Title: Proteins of urinary extracellular vesicles from men without prostate cancer (Homo sapiens) (rows 1–237 of 2845)

Extracellular vesicles were captured from urine with chemically functionalised magnetic beads on an automated station, then lysed, digested and analysed by data-independent acquisition mass spectrometry. The men sampled had prostate inflammation (prostatitis) or other non-cancerous prostate conditions and served as controls in a prostate cancer biomarker study. Urine was collected at study entry, before any surgery or chemotherapy.

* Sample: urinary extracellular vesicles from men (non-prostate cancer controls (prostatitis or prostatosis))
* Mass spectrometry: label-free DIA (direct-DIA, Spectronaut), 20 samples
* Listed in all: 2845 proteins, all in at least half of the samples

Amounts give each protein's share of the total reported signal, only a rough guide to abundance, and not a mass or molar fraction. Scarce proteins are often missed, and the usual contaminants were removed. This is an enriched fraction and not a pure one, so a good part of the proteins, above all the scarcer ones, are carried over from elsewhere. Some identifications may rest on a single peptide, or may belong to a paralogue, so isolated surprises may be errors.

1. ACTB – Actin, cytoplasmic 1 [P60709] [1.8%]
2. CD59 – CD59 glycoprotein [P13987] [1.6%]
3. IGHA1 – Immunoglobulin heavy constant alpha 1 [P01876] [1.6%]
4. ACY1 – Aminoacylase-1 [Q03154] [1.5%]
5. IGKV3D-20 – Immunoglobulin kappa variable 3D-20 [A0A0C4DH25] [1.3%]
6. DEFB1 – Beta-defensin 1 [P60022] [1.1%]
7. IGLL1 – Immunoglobulin lambda like polypeptide 1 [C9JEE0] [0.98%]
8. IGHG2 – Immunoglobulin heavy constant gamma 2 [P01859] [0.98%]
9. IGHA2 – Immunoglobulin heavy constant alpha 2 (A2m marker) [A0A0G2JMB2] [0.84%]
10. IGKV3D-15 – Immunoglobulin kappa variable 3D-15 [A0A087WSY6] [0.75%]
11. IGHG1 – Immunoglobulin heavy constant gamma 1 [P01857] [0.7%]
12. LMAN2 – Lectin, mannose binding 2 [D6RIU4] [0.67%]
13. HAMP – Hepcidin [P81172] [0.62%]
14. ACTBL2 – Beta-actin-like protein 2 [Q562R1] [0.57%]
15. IGHV3-7 – Immunoglobulin heavy variable 3-7 [P01780] [0.5%]
16. IGKC – Immunoglobulin kappa constant [P01834] [0.48%]
17. IGLC2 – Immunoglobulin lambda constant 2 [P0DOY2] [0.44%]
18. IGFBP7 – Insulin-like growth factor-binding protein 7 [Q16270] [0.42%]
19. IGLL5 – Immunoglobulin lambda-like polypeptide 5 [B9A064] [0.41%]
20. IGKV4-1 – Immunoglobulin kappa variable 4-1 [P06312] [0.41%]
21. RNASE2 – Non-secretory ribonuclease [P10153] [0.39%]
22. PIGR – Polymeric immunoglobulin receptor [P01833] [0.38%]
23. HSPA1L – Heat shock 70 kDa protein 1-like [P34931] [0.37%]
24. CD9 – CD9 antigen [P21926] [0.36%]
25. LGALS3BP – Galectin-3-binding protein [Q08380] [0.35%]
26. IGKV3-11 – Immunoglobulin kappa variable 3-11 [P04433] [0.34%]
27. ACTC1/ACTA1 – Actin, alpha cardiac muscle 1 [P68032] [0.33%]
28. THY1 – Thy-1 membrane glycoprotein [P04216] [0.32%]
29. PNPLA8 – Calcium-independent phospholipase A2-gamma [Q9NP80] [0.32%]
30. JCHAIN – Immunoglobulin J chain [P01591] [0.31%]
31. FBP2 – Fructose-1,6-bisphosphatase isozyme 2 [O00757] [0.3%]
32. EGF – Pro-epidermal growth factor [A0A494C018] [0.3%]
33. NUTF2 – Nuclear transport factor 2 [P61970] [0.3%]
34. FOLR1 – Folate receptor alpha [P15328] [0.3%]
35. MASP2 – Mannan-binding lectin serine protease 2 [O00187] [0.29%]
36. UBB – Ubiquitin B [B4DV12] [0.28%]
37. ENO1 – Alpha-enolase [P06733] [0.28%]
38. APOD – Apolipoprotein D [P05090] [0.28%]
39. IGLV1-51 – Immunoglobulin lambda variable 1-51 [P01701] [0.26%]
40. IGLC6 – Immunoglobulin lambda constant 6 [P0CF74] [0.26%]
41. PTPRS – Receptor-type tyrosine-protein phosphatase S [G8JL96] [0.26%]
42. KNG1 – Kininogen-1 [P01042] [0.25%]
43. SMR3B – Submaxillary gland androgen-regulated protein 3B [P02814] [0.24%]
44. UMOD – Uromodulin [P07911] [0.24%]
45. NAPSA – Napsin-A [O96009] [0.24%]
46. HBA1 – Alpha-globin [G3V1N2] [0.23%]
47. SERPING1 – Plasma protease C1 inhibitor [P05155] [0.23%]
48. GPRC5B – G-protein coupled receptor family C group 5 member B [Q9NZH0] [0.22%]
49. APOH – Beta-2-glycoprotein 1 [P02749] [0.22%]
50. QARS1 – Glutamine--tRNA ligase [P47897] [0.22%]
51. IGKV2-28/IGKV2D-28 – Immunoglobulin kappa variable 2-28 [A0A075B6P5] [0.21%]
52. IGLV2-23 – Immunoglobulin lambda variable 2-23 [P01705] [0.21%]
53. ECPAS – Proteasome adapter and scaffold protein ECM29 [Q5VYK3] [0.2%]
54. ACTG1 – Actin, cytoplasmic 2 [P63261] [0.2%]
55. COL6A1 – Collagen alpha-1(VI) chain [P12109] [0.2%]
56. CD14 – Monocyte differentiation antigen CD14 [P08571] [0.2%]
57. CD81 – CD81 antigen [P60033] [0.2%]
58. MME – Neprilysin [P08473] [0.19%]
59. GGH – Gamma-glutamyl hydrolase [Q92820] [0.19%]
60. PRDX1 – Peroxiredoxin-1 [Q06830] [0.19%]
61. IGKV6D-21 – Immunoglobulin kappa variable 6D-21 [A0A0A0MT36] [0.19%]
62. IGKV3-20 – Immunoglobulin kappa variable 3-20 [P01619] [0.18%]
63. SERPINA5 – Plasma serine protease inhibitor [P05154] [0.18%]
64. IGHV3-72 – Immunoglobulin heavy variable 3-72 [A0A4W8ZXM2] [0.18%]
65. IGLV1-47 – Immunoglobulin lambda variable 1-47 [P01700] [0.18%]
66. KCNK5 – Potassium channel subfamily K member 5 [O95279] [0.18%]
67. PGLS – 6-phosphogluconolactonase [O95336] [0.18%]
68. CPN2 – Carboxypeptidase N subunit 2 [P22792] [0.17%]
69. HP – Haptoglobin [P00738] [0.17%]
70. SERPINA1 – Alpha-1-antitrypsin [P01009] [0.17%]
71. PTGDS – Prostaglandin-H2 D-isomerase [P41222] [0.17%]
72. CDC42 – Cell division control protein 42 homolog [P60953] [0.17%]
73. CLEC3B – Tetranectin [P05452] [0.16%]
74. ASAH1 – Acid ceramidase [Q13510] [0.16%]
75. IGLV3-25 – Immunoglobulin lambda variable 3-25 [P01717] [0.16%]
76. PIANP – PILR alpha-associated neural protein [Q8IYJ0] [0.16%]
77. CLU – Clusterin [P10909] [0.16%]
78. AGRN – Agrin [A0A494C0G5] [0.16%]
79. LUM – Lumican [P51884] [0.16%]
80. TPI1 – Triosephosphate isomerase [P60174] [0.15%]
81. LRG1 – Leucine-rich alpha-2-glycoprotein [P02750] [0.15%]
82. A0A0J9YY99 – Ig-like domain-containing protein [0.14%]
83. CFHR2 – Complement factor H-related protein 2 [P36980] [0.14%]
84. PPIA – Peptidyl-prolyl cis-trans isomerase A [P62937] [0.14%]
85. VTN – Vitronectin [P04004] [0.14%]
86. HSP90AB4P – Putative heat shock protein HSP 90-beta 4 [Q58FF6] [0.14%]
87. ANPEP – Aminopeptidase N [P15144] [0.14%]
88. SDCBP – Syntenin-1 [O00560] [0.14%]
89. CXCL12 – Stromal cell-derived factor 1 [P48061] [0.14%]
90. UTP20 – Small subunit processome component 20 homolog [O75691] [0.14%]
91. IGLV2-11 – Immunoglobulin lambda variable 2-11 [P01706] [0.13%]
92. CFHR1 – Complement factor H-related protein 1 [Q03591] [0.13%]
93. IGKV3-15 – Immunoglobulin kappa variable 3-15 [P01624] [0.13%]
94. IGLV2-8 – Immunoglobulin lambda variable 2-8 [P01709] [0.13%]
95. A1BG – Alpha-1B-glycoprotein [P04217] [0.13%]
96. SOD3 – Extracellular superoxide dismutase [Cu-Zn] [P08294] [0.13%]
97. SLC5A12 – Sodium-coupled monocarboxylate transporter 2 [Q1EHB4] [0.13%]
98. TMBIM1 – Protein lifeguard 3 [Q969X1] [0.13%]
99. AQP2 – Aquaporin-2 [P41181] [0.13%]
100. PGK1 – Phosphoglycerate kinase 1 [P00558] [0.12%]
101. SERPINA7 – Thyroxine-binding globulin [P05543] [0.12%]
102. CTSH – Pro-cathepsin H [P09668] [0.12%]
103. PRDX2 – Peroxiredoxin-2 [P32119] [0.12%]
104. AHSG – Alpha-2-HS-glycoprotein [P02765] [0.12%]
105. IGKV1D-16 – Immunoglobulin kappa variable 1D-16 [P01601] [0.12%]
106. TSPAN3 – Tetraspanin-3 [O60637] [0.12%]
107. GGT6 – Glutathione hydrolase 6 [Q6P531] [0.12%]
108. CTSD – Cathepsin D [P07339] [0.12%]
109. CELA3B/CELA3A – Chymotrypsin-like elastase family member 3B [P08861] [0.12%]
110. ALDOB – Fructose-bisphosphate aldolase B [P05062] [0.12%]
111. HYAL1 – Hyaluronidase-1 [Q12794] [0.12%]
112. IGLV3-1 – Immunoglobulin lambda variable 3-1 [P01715] [0.12%]
113. IGKV3D-11 – Immunoglobulin kappa variable 3D-11 [A0A0A0MRZ8] [0.12%]
114. CTSL – Procathepsin L [P07711] [0.12%]
115. A0A0G2JRQ6 – Ig-like domain-containing protein [0.12%]
116. CST3 – Cystatin-C [P01034] [0.12%]
117. MDH1 – Malate dehydrogenase, cytoplasmic [P40925] [0.12%]
118. LTF – Lactotransferrin [P02788] [0.12%]
119. PODXL – Podocalyxin [O00592] [0.12%]
120. IGKV2-29 – Immunoglobulin kappa variable 2-29 [A2NJV5] [0.12%]
121. GLB1 – Beta-galactosidase [P16278] [0.11%]
122. ABHD14B – Putative protein-lysine deacylase ABHD14B [Q96IU4] [0.11%]
123. IGHV3-74 – Immunoglobulin heavy variable 3-74 [A0A0B4J1X5] [0.11%]
124. VASN – Vasorin [Q6EMK4] [0.11%]
125. AKR1A1 – Aldo-keto reductase family 1 member A1 [P14550] [0.11%]
126. AQP1 – Aquaporin-1 [P29972] [0.11%]
127. CHMP1B – Charged multivesicular body protein 1b [Q7LBR1] [0.11%]
128. A0A1W2PRN1 – Golgin subfamily A conserved domain-containing protein [0.11%]
129. SPP1 – Osteopontin [P10451] [0.11%]
130. CA2 – Carbonic anhydrase 2 [P00918] [0.1%]
131. PLAU – Urokinase-type plasminogen activator [P00749] [0.1%]
132. B2M – Beta-2-microglobulin [P61769] [0.1%]
133. PPIB – Peptidyl-prolyl cis-trans isomerase B [P23284] [0.1%]
134. PLD3 – 5'-3' exonuclease PLD3 [Q8IV08] [0.1%]
135. DPEP1 – Dipeptidase 1 [P16444] [0.1%]
136. IGLV3-21 – Immunoglobulin lambda variable 3-21 [P80748] [0.1%]
137. PRDX6 – Peroxiredoxin-6 [P30041] [0.1%]
138. CFL1 – Cofilin-1 [P23528] [0.099%]
139. ACP3 – Prostatic acid phosphatase [P15309] [0.097%]
140. LDHB – L-lactate dehydrogenase B chain [P07195] [0.097%]
141. H3-3A – Histone H3.3 [P84243] [0.097%]
142. CEL – Bile salt-activated lipase [P19835] [0.097%]
143. BHMT – Betaine--homocysteine S-methyltransferase 1 [Q93088] [0.095%]
144. IGLV8-61 – Immunoglobulin lambda variable 8-61 [A0A075B6I0] [0.094%]
145. CFI – Complement factor I [P05156] [0.094%]
146. GSTA1 – Glutathione S-transferase A1 [P08263] [0.094%]
147. IST1 – IST1 homolog [P53990] [0.093%]
148. IGKV1-37/IGKV1D-37 – Probable non-functional immunoglobulinn kappa variable 1-37 [A0A075B6S9] [0.093%]
149. GGT1 – Glutathione hydrolase 1 proenzyme [P19440] [0.093%]
150. IGHV2-5 – Immunoglobulin heavy variable 2-5 [P01817] [0.093%]
151. PRSS8 – Prostasin [Q16651] [0.092%]
152. PGLYRP1 – Peptidoglycan recognition protein 1 [O75594] [0.092%]
153. HSPA8 – Heat shock cognate 71 kDa protein [P11142] [0.092%]
154. CBR1 – Carbonyl reductase [NADPH] 1 [P16152] [0.091%]
155. IGFBP6 – Insulin-like growth factor-binding protein 6 [P24592] [0.091%]
156. ALB – Albumin [P02768] [0.09%]
157. IGKV1-27 – Immunoglobulin kappa variable 1-27 [A0A075B6S5] [0.09%]
158. AMY1B/AMY1C/AMY1A – Alpha-amylase 1B [P0DTE7] [0.089%]
159. PEBP4 – Phosphatidylethanolamine-binding protein 4 [Q96S96] [0.089%]
160. IGHV5-10-1 – Immunoglobulin heavy variable 5-10-1 [A0A0J9YXX1] [0.089%]
161. APOC3 – Apolipoprotein C-III [P02656] [0.089%]
162. IGHG4 – Immunoglobulin heavy constant gamma 4 [P01861] [0.089%]
163. IGKV2-30 – Immunoglobulin kappa variable 2-30 [P06310] [0.088%]
164. IGFBP2 – Insulin-like growth factor-binding protein 2 [P18065] [0.088%]
165. BGN – Biglycan [P21810] [0.087%]
166. ACP2 – Lysosomal acid phosphatase [P11117] [0.087%]
167. IGHV5-51 – Immunoglobulin heavy variable 5-51 [A0A0C4DH38] [0.087%]
168. GPRC5C – G-protein coupled receptor family C group 5 member C [Q9NQ84] [0.086%]
169. SLC36A2 – Proton-coupled amino acid transporter 2 [Q495M3] [0.086%]
170. ADGRG1 – Adhesion G-protein coupled receptor G1 [Q9Y653] [0.085%]
171. SELL – L-selectin [P14151] [0.085%]
172. DPP4 – Dipeptidyl peptidase 4 [P27487] [0.085%]
173. TMEM256 – Transmembrane protein 256 [Q8N2U0] [0.084%]
174. OAF – Out at first protein homolog [Q86UD1] [0.084%]
175. LYZ – Lysozyme C [P61626] [0.083%]
176. LEAP2 – Liver-expressed antimicrobial peptide 2 [Q969E1] [0.083%]
177. GSTA2 – Glutathione S-transferase A2 [P09210] [0.083%]
178. MAPK1IP1L – MAPK-interacting and spindle-stabilizing protein-like [Q8NDC0] [0.082%]
179. FBP1 – Fructose-1,6-bisphosphatase 1 [P09467] [0.082%]
180. CLIC1 – Chloride intracellular channel protein 1 [O00299] [0.082%]
181. ANGPTL2 – Angiopoietin-related protein 2 [Q9UKU9] [0.082%]
182. IGLV7-43 – Immunoglobulin lambda variable 7-43 [P04211] [0.081%]
183. RAP1B – Ras-related protein Rap-1b [P61224] [0.081%]
184. PLG – Plasminogen [P00747] [0.081%]
185. CAPZB – F-actin-capping protein subunit beta [P47756] [0.081%]
186. SERPINC1 – Antithrombin-III [P01008] [0.08%]
187. PSCA – Prostate stem cell antigen [O43653] [0.08%]
188. CTSB – Cathepsin B [P07858] [0.079%]
189. EFEMP1 – EGF-containing fibulin-like extracellular matrix protein 1 [Q12805] [0.079%]
190. PDZK1IP1 – PDZK1-interacting protein 1 [Q13113] [0.079%]
191. EEF1A1/EEF1A1P5 – Elongation factor 1-alpha 1 [P68104] [0.079%]
192. GAPDH – Glyceraldehyde-3-phosphate dehydrogenase [P04406] [0.078%]
193. S100A11 – Protein S100-A11 [P31949] [0.078%]
194. MMP7 – Matrilysin [P09237] [0.078%]
195. AMY2A – Pancreatic alpha-amylase [P04746] [0.077%]
196. S100A6 – Protein S100-A6 [P06703] [0.077%]
197. IGKV1-8/IGKV1-9 – Immunoglobulin kappa variable 1-8 [A0A0C4DH67] [0.076%]
198. ARRDC1 – Arrestin domain-containing protein 1 [Q8N5I2] [0.076%]
199. VDAC1 – Non-selective voltage-gated ion channel VDAC1 [P21796] [0.076%]
200. C1RL – Complement C1r subcomponent-like protein [Q9NZP8] [0.076%]
201. APCS – Serum amyloid P-component [P02743] [0.075%]
202. CUBN – Cubilin [O60494] [0.075%]
203. CLRN3 – Clarin-3 [Q8NCR9] [0.075%]
204. FBLN1 – Fibulin-1 [B1AHL2] [0.075%]
205. BASP1 – Brain acid soluble protein 1 [P80723] [0.075%]
206. FGFR1 – Fibroblast growth factor receptor 1 [P11362] [0.075%]
207. RAC1 – Ras-related C3 botulinum toxin substrate 1 [P63000] [0.074%]
208. PEBP1 – Phosphatidylethanolamine-binding protein 1 [P30086] [0.074%]
209. SLC3A2 – Amino acid transporter heavy chain SLC3A2 [P08195] [0.074%]
210. PRDX5 – Peroxiredoxin-5, mitochondrial [P30044] [0.073%]
211. DNASE2 – Deoxyribonuclease-2-alpha [O00115] [0.073%]
212. FGL2 – Fibroleukin [Q14314] [0.072%]
213. DDAH2 – Putative hydrolase DDAH2 [O95865] [0.072%]
214. GAA – Lysosomal alpha-glucosidase [P10253] [0.071%]
215. DEFA3 – Neutrophil defensin 3 [P59666] [0.071%]
216. TSPAN2 – Tetraspanin-2 [O60636] [0.071%]
217. KLK3 – Prostate-specific antigen [P07288] [0.071%]
218. IGLV1-40 – Immunoglobulin lambda variable 1-40 [P01703] [0.07%]
219. PGAM1 – Phosphoglycerate mutase 1 [P18669] [0.07%]
220. UPK2 – Uroplakin-2 [O00526] [0.07%]
221. IGLV4-69 – Immunoglobulin lambda variable 4-69 [A0A075B6H9] [0.069%]
222. CNDP2 – Cytosolic non-specific dipeptidase [Q96KP4] [0.069%]
223. BTD – Biotinidase [P43251] [0.069%]
224. IGLV3-9 – Immunoglobulin lambda variable 3-9 [A0A075B6K5] [0.069%]
225. MRGPRF – Mas-related G-protein coupled receptor member F [Q96AM1] [0.068%]
226. GM2A – Ganglioside GM2 activator [P17900] [0.068%]
227. PDCD6 – Programmed cell death protein 6 [O75340] [0.068%]
228. CP – Ceruloplasmin [P00450] [0.068%]
229. MAN1A1 – Mannosyl-oligosaccharide 1,2-alpha-mannosidase IA [P33908] [0.067%]
230. NEU1 – Sialidase-1 [Q99519] [0.067%]
231. CD63 – CD63 antigen [P08962] [0.067%]
232. IDH1 – Isocitrate dehydrogenase [NADP] cytoplasmic [O75874] [0.067%]
233. ATP1B1 – Sodium/potassium-transporting ATPase subunit beta-1 [P05026] [0.067%]
234. IGLV3-19 – Immunoglobulin lambda variable 3-19 [P01714] [0.067%]
235. PROM1 – Prominin-1 [O43490] [0.067%]
236. REG1A/REG1B – Lithostathine-1-alpha [P05451] [0.066%]
237. PDCD6IP – Programmed cell death 6-interacting protein [Q8WUM4] [0.066%]

Immunoglobulin chains dominate the list, including IgA heavy chains, the J chain and the polymeric immunoglobulin receptor, which together reflect secretory IgA from the urinary tract mucosa. Affinity capture of this kind co-isolates abundant soluble urinary proteins along with vesicles. Vesicle membrane proteins such as CD9, CD59 and THY1 appear alongside kidney-derived proteins such as aminoacylase-1, beta-defensin 1, pro-EGF, folate receptor alpha and uromodulin.